NADH:ubiquinone oxidoreductase 11.5kD subunit (nuo11.5) in Neurospora crassa

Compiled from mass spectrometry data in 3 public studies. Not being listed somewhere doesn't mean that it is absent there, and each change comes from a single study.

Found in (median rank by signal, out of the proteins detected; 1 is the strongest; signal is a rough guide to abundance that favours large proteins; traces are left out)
cultured cells — no. 1700 of 3200 (2 studies)
mycelium — no. 1900 of 3600 (1 study)
conidia — no. 2100 of 3600 (1 study)